**pflD – Probable dehydratase PflD, Escherichia coli**

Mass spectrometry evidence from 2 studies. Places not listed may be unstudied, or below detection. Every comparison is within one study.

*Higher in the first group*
human serum vs RPMI medium, 2 h — Escherichia coli clinical strain B36 cells — 3x (n=6)
human serum vs RPMI medium, 2 h — Escherichia coli clinical strain MS14384 cells — 2.6x (n=6)
human serum vs RPMI medium, 2 h — Escherichia coli clinical strain MS14387 cells — 3.7x (n=6)

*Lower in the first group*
reduced CM-AMP1 (sub-lethal) vs untreated — Escherichia coli K-12 cultures — 1.9x (n=5)